**Rattus norvegicus B9 domain-containing protein 2 (B9d2)**

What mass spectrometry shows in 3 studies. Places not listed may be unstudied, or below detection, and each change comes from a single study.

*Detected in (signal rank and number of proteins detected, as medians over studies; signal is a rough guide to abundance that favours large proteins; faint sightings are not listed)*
- glomerulus | rank 4200 of 6200 (1 study)
- INS-1E cells | rank 5500 of 10000 (1 study)

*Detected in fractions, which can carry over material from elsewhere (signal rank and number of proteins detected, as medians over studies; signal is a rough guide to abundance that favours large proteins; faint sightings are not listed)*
- INS-1E cells, nucleus | rank 2500 of 9300 (1 study)

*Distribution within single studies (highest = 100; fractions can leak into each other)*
- fractions of INS-1E cells: nucleus 100, membranes 43, whole 24, cytoplasm 5

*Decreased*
- membrane-enriched fraction of rat L6 myoblast cell line differentiated into myotubes | 3 days of differentiation vs undifferentiated myoblasts | 1.4x (n=3)
- membrane-enriched fraction of rat L6 myoblast cell line differentiated into myotubes | 7-day myotubes vs undifferentiated myoblasts | 1.5x (n=3)

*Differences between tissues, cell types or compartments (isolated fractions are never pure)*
- Rattus norvegicus INS-1E cells | cytoplasm vs total lysate | 6.1x lower (n=3)
- Rattus norvegicus INS-1E cells | nucleus vs total lysate | 4x higher (n=3)